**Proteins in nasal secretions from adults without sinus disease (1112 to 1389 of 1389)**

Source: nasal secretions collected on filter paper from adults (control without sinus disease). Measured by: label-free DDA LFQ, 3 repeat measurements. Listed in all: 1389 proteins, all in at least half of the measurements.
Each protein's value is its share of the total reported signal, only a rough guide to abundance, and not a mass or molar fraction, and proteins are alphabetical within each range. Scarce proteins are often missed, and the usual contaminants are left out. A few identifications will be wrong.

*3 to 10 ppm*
* AIFM1
* ALDH7A1
* ANXA11
* ARSA
* ASL
* ATG3
* ATP1B1
* ATP6V1G1
* BCHE
* CCS
* CD55
* CDA
* CDH5
* CNPY2
* CPD
* CTBS
* CYCS
* DLD
* DPP7
* ECI1
* EIF3G
* ENOPH1
* EPS8L2
* F13A1
* FCGR3B
* G3BP2
* GALM
* GART
* GLA
* GSTZ1
* HAGH
* HLA-A
* HNRNPF
* HNRNPUL2
* ICAM3
* IDI1/IDI2
* IGHV3-30
* ILF2
* IPO5
* IST1
* KHSRP
* KTN1
* MAP2K1
* MARS1
* MRI1
* MYCBP
* MYG1
* NARS1
* OGFR
* OXR1
* PDXDC1
* PFAS
* PFKL
* PLD3
* PPIH
* PPP1R12A
* PPP3R1
* PRPSAP2
* PSCA
* PSMC4
* PSMD10
* PTGR2
* PTPRJ
* RAB25
* RCC2
* RO60
* ROCK1
* RPL13
* RPL13A/RPL13AP3
* RPL22
* RPL23A
* RPL27A
* RPL3
* RPL34
* RPL4
* RPL9
* RPS13
* RPS23
* RPS25
* RTCA
* RTCB
* SERPINI1
* SH3GL1
* SLC4A1
* SNRPA1
* SNRPD3
* SUCLG1
* SUMO1
* TAX1BP3
* TFRC
* TOM1
* TPMT
* TSC22D1
* TUBA4A
* TXNRD2
* UBA5
* UBE2I
* UBE2V2
* UCHL5
* UFD1
* USP15
* VAPA
* VWA5A

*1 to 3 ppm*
* ACADM
* ACP2
* ACSS2
* ADISSP
* APOF
* ATP5F1A
* ATP6V1D
* BAG1
* BDH2
* BRK1
* BZW1
* C1RL
* CAPZA2
* CARS1
* CCDC6
* CD9
* CFHR2
* CLCA4
* CLN5
* CMPK2
* CNDP1
* COPE
* COPZ1
* CRACR2A
* CRKL
* CRYZ
* CSDE1
* CYB5R3
* CYFIP1/CYFIP2
* CZIB
* DDX17
* DDX3X/DDX3Y
* DECR1
* DNAJA2
* DPYD
* ECHS1
* EHD1
* EIF4E
* ENO2
* ETHE1
* F12
* F9
* FAM114A1
* FAM3C
* FAM3D
* FBXL8
* GCA
* GET3
* GLB1
* GLUD1/GLUD2
* GNPNAT1
* GORASP2
* GPX2
* GSDMB
* GUK1
* GUSB
* HGS
* HSPA2
* HSPA4L
* IARS1
* IFT27
* IGFBP3
* JMJD7/PLA2G4B
* JPT1
* KLC4
* KLK11
* KLK6
* MAVS
* MLPH
* MTHFD1
* MUC4
* NADK
* NAGLU
* NAP1L1
* NCF1/NCF1B/NCF1C
* NEDD8
* NMI
* OPTN
* OXCT1
* PCBD1
* PCOLCE
* PDCD5
* PIR
* PLAA
* PPP1CB
* PPP4C
* PRSS23
* PTPRZ1
* PTX3
* RAB10
* RAB5A
* RARS1
* RBBP4/RBBP7
* RBP1
* RCN1
* RDX
* REEP5
* REXO2
* RNASE4
* RPIA
* RPL18A
* SCEL
* SCGB1D1
* SCRN2
* SDC4
* SDCBP
* SEC13
* SEPTIN2
* SERPINB9
* SF1
* SIL1
* SKP1
* SLC12A2
* SPAG9
* SRSF1
* ST6GALNAC1
* STK10
* SUCLG2
* TBCB
* TWF2
* UBLCP1
* UFL1
* UFM1
* UPF1
* VSIG10L
* VWF
* WASF2
* WDR44
* ZNF428

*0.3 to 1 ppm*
* ADPRS
* AHNAK2
* ALOX15B
* AP1S1
* BAX
* BROX
* C1QBP
* CCAR2
* CGN
* CNBP
* CORO7
* CPNE3
* CRYBG1
* DLG1
* DNPH1
* EPS15
* FCN1
* FMNL1
* FMOD
* FUT6/FUT5/FUT3
* HDDC2
* HUWE1
* IGBP1
* IGLL1
* ISYNA1
* JPT2
* MANF
* MUC2
* PADI2
* PFN2
* PPM1G
* PROM1
* PRRC1
* RPL14
* SERPINA10
* SNX2
* SNX5
* SRSF2/SRSF8
* STX12
* TRAFD1
* TTC38
* VPS25

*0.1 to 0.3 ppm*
* REPS2
* SEPTIN5
* SIGLEC5/SIGLEC14

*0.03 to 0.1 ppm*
* PPM1B